TRAIP, E3 ubiquitin-protein ligase TRAIP in Homo sapiens [Q9BWF2]

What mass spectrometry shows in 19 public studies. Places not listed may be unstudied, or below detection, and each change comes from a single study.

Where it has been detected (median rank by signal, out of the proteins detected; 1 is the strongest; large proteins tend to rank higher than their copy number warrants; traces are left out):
* cancer cell lines; rank 5100 of 7300 (1 study)
* U2OS cells; rank 5400 of 8000 (1 study)
* Mast97 cells; rank 5700 of 8700 (1 study)
* MAST109 cells; rank 5800 of 8700 (1 study)
* LS180 cells; rank 6600 of 11000 (1 study)
* 1321N1 cells; rank 7200 of 11000 (1 study)
* HCT116 cells; rank 7200 of 11000 (1 study)

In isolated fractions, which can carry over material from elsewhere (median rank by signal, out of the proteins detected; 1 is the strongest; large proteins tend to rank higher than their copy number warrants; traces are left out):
* angular gyrus, sarkosyl-insoluble fraction; rank 1200 of 4000 (1 study)

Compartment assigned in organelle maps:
* nucleus, including speckles; HCC827 cells
* nucleus; HEK293 cells

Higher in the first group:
* WEHI-092 (10 µM, 6 h) vs DMSO — human DLD-1 colorectal cancer cells — 2.1-fold (n=5)
* WEHI-092 (6 h) vs DMSO — human DLD-1 colorectal adenocarcinoma cells — 2.1-fold (n=5)
* day 1 vs day 0 of neuronal differentiation — H9 human embryonic stem cells differentiating into induced neurons by NGN2 induction — 1.4-fold (n=2)

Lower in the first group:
* gefitinib (48 h) vs untreated, both with control siRNA — human A431 epidermoid carcinoma cells — 1.5-fold (n=3)
* A. baumannii outer membrane vesicles (100 μg/ml, 3 h) vs PBS — human A549 lung epithelial cells — 2.3-fold (n=5)
* Torin plus ATR inhibitor vs Torin alone — cultured human cells (FamB set) — 1.4-fold (n=4)
* chronic heat stress 39 °C for 4 days vs 37 °C, wild type — human HEK293T cells — 1.9-fold (n=3)
* day 4 vs day 0 of neuronal differentiation — H9 human embryonic stem cells differentiating into induced neurons by NGN2 induction — 1.8-fold (n=2)
* day 6 vs day 0 of neuronal differentiation — H9 human embryonic stem cells differentiating into induced neurons by NGN2 induction — 1.6-fold (n=2)
* day 8 vs day 0 of neuronal differentiation — H9 human embryonic stem cells differentiating into induced neurons by NGN2 induction — 2.4-fold (n=2)
* day 10 vs day 0 of neuronal differentiation — H9 human embryonic stem cells differentiating into induced neurons by NGN2 induction — 2.3-fold (n=2)
* day 12 vs day 0 of neuronal differentiation — H9 human embryonic stem cells differentiating into induced neurons by NGN2 induction — 2.6-fold (n=2)
* IFN-γ (24 h) vs no IFN-γ, both with PTP4A1 siRNA — human NCI-H1944 lung adenocarcinoma cells — 1.3-fold (n=3)
* compound T (48 h) vs DMSO — human NCI-H660 cells — quantified only in H660 DMSO (n=3)
* vvDD-IL15 vaccinia virus infection vs mock — human PANC-1 pancreatic carcinoma cells — 1.4-fold (n=4)
* vvDD-IL2 vaccinia virus infection vs mock — human PANC-1 pancreatic carcinoma cells — 1.5-fold (n=4)
* H2O2 (60 min) vs untreated — chromatin fraction of human U2OS cells — 1.9-fold (n=4)

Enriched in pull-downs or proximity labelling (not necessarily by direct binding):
* TurboID-TRIM52 pull-down vs TurboID-EGFP pull-down, both with epoxomicin — streptavidin pull-downs of biotinylated proteins from human RKO cells expressing TurboID-TRIM52 vs streptavidin pull-downs of biotinylated proteins from human RKO cells expressing TurboID-EGFP — quantified only in TRIM52 epoxomicin (n=3)
* RNF4-TULIP2 pull-down vs RNF4-TULIP2-ΔGG pull-down — Ni-NTA pull-downs of RNF4-TULIP2 constructs from human U2OS cells — quantified only in RNF4-TULIP2 (n=2)

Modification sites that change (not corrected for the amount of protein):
* S347 phosphorylation (Q9BWF2): vvDD-IL2 vaccinia virus infection vs mock — human PANC-1 pancreatic carcinoma cells — 1.3-fold lower (n=4)